## Proximity partners of KRAS G12V in human A549 lung adenocarcinoma cells [1-161 of 322]

KRAS carrying the G12V substitution, an oncogenic mutation that holds the GTPase in its active state, was fused to the fast biotin ligase PhastID. Streptavidin pull-downs of biotinylated proteins were compared with those from cells expressing the ligase without a bait. Active RAS recruits RAF kinases to the plasma membrane to start the MAPK cascade.

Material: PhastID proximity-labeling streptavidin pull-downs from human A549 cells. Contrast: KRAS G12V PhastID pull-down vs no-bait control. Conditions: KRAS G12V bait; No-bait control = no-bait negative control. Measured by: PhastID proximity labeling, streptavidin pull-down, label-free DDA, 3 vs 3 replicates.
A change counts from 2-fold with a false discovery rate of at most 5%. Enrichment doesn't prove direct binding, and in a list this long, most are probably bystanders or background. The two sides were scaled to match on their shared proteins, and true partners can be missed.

Of 777 proteins tested, 322 were enriched.

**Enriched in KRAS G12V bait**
gene,factor,same direction in
KRAS/HRAS/NRAS,32000-fold,3/3
SLC3A2,810-fold,3/3
PTPRG,340-fold,3/3
PHF23,320-fold,3/3
LZTR1,270-fold,3/3
ITGB1,250-fold,3/3
ROBO1,230-fold,3/3
SLC39A10,210-fold,3/3
EPHA2,210-fold,3/3
DCBLD1,170-fold,3/3
HLA-A,170-fold,3/3
SLC1A5,110-fold,3/3
MCAM,100-fold,3/3
FLVCR1,99-fold,3/3
RAB23,98-fold,3/3
TPR,97-fold,3/3
EFNB2,86-fold,3/3
PPFIBP1,81-fold,3/3
RAF1,78-fold,3/3
JAM3,73-fold,3/3
PPFIA1,72-fold,3/3
SLC4A7,63-fold,3/3
SPRED2,53-fold,3/3
SEPTIN10,52-fold,3/3
PKP4,52-fold,3/3
TBC1D10A,49-fold,3/3
EGFR,49-fold,3/3
CD99,48-fold,3/3
ATP1A1,46-fold,3/3
DAG1,46-fold,3/3
SH3BP4,44-fold,3/3
MAP4K2,44-fold,3/3
PCCA,44-fold,3/3
EPB41L5,42-fold,3/3
DSC2,41-fold,3/3
IGSF3,39-fold,3/3
CTNNB1,36-fold,3/3
PSMC1,35-fold,3/3
SLC38A1,34-fold,3/3
SNAP23,34-fold,3/3
ATP2B1,34-fold,3/3
CDC42EP1,34-fold,3/3
UVSSA,33-fold,3/3
FAM83B,33-fold,3/3
TBC1D12,32-fold,3/3
FRMD6,32-fold,3/3
KIAA0319L,32-fold,3/3
WASF2,32-fold,3/3
SLC7A5,31-fold,3/3
EFNB1,30-fold,3/3
EPB41L2,30-fold,3/3
NACA,30-fold,3/3
ESPL1,30-fold,3/3
NECTIN3,29-fold,3/3
KIRREL1,28-fold,3/3
CNNM4,28-fold,3/3
RAD54B,28-fold,3/3
BRAF,27-fold,3/3
MPZL1,27-fold,3/3
YES1,26-fold,3/3
YKT6,26-fold,3/3
CASC3,26-fold,3/3
SLC16A1,25-fold,3/3
CARMIL2,25-fold,3/3
SLC29A1,24-fold,3/3
CDC42EP4,24-fold,3/3
DSG2,24-fold,3/3
SLC38A2,24-fold,3/3
SEPTIN7,24-fold,3/3
EPN2,24-fold,3/3
STEAP3,23-fold,2/2
ARHGAP29,23-fold,3/3
RICTOR,23-fold,3/3
MTOR,23-fold,3/3
MINK1,23-fold,3/3
SHOC2,23-fold,2/2
CDC27,22-fold,3/3
RAPGEF6,22-fold,3/3
NECTIN2,21-fold,3/3
OCLN,21-fold,3/3
RAB1A,20-fold,3/3
ZDHHC20,20-fold,3/3
AKAP12,20-fold,3/3
SPART,19-fold,3/3
CCDC8,19-fold,3/3
TSC1,19-fold,3/3
SPRY4,19-fold,3/3
PTPN3,18-fold,3/3
AP3B1,17-fold,3/3
CNNM3,17-fold,3/3
LLGL1,17-fold,3/3
MRPS18B,16-fold,3/3
PC,16-fold,3/3
RAB7A,16-fold,3/3
TBC1D10B,16-fold,3/3
ITGA4,15-fold,3/3
HLA-C,15-fold,3/3
LNPEP,15-fold,3/3
VAMP3,15-fold,3/3
SCRIB,14-fold,3/3
RASAL2,14-fold,3/3
C2CD2,14-fold,3/3
ACACB,13-fold,3/3
NOTCH2,13-fold,3/3
CDK14,13-fold,3/3
GPRC5C,13-fold,3/3

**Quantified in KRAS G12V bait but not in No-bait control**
symbol,replicates detected
SLC30A1,3/3
RAB35,3/3
ARF6,3/3
CD276,3/3
LSR,3/3
SLC12A7,3/3
DCBLD2,3/3
RADIL,3/3
FLRT2,3/3
ZBTB2,3/3
EXO1,3/3
RANGAP1,3/3
STX3,3/3
SLC2A3/SLC2A14,3/3
CBARP,3/3
RELL1,3/3
STOM,3/3
SLC7A1,3/3
SLC19A1,3/3
HM13,3/3
SLC23A2,3/3
SLC39A14,3/3
ZNF428,3/3
NOP14,3/3
RALGDS,3/3
IWS1,3/3
LLGL2,3/3
F11R,3/3
LZTS1,3/3
HLA-B,3/3
S100A8,3/3
SEPTIN8,3/3
LYN,3/3
TNFRSF10A,3/3
SLC5A6,3/3
AMY2B/AMY1A/AMY1C/…,3/3
NCR3LG1,3/3
CACHD1,3/3
CASK,3/3
NOTCH3,3/3
GFPT1,3/3
SPRY2,3/3
SLC5A3,3/3
RASSF5,3/3
EEPD1,3/3
FAM234A,3/3
C2CD2L,3/3
RAPGEF2,3/3
RFTN1,3/3
GJA1,3/3
SLC26A6,3/3
SLC6A6,3/3
TEX2,3/3
GPRIN1,3/3
SLC12A6/SLC12A4/SLC12A5,3/3

The RAS effector RAF1 is enriched, along with feedback regulators of the pathway (SPRED2 and SPRY2) and EGFR. Many other hits are plasma-membrane transporters and adhesion proteins. The KRAS bait itself is much more abundant in these pull-downs than with the other KRAS versions, which may make neighbours easier to detect.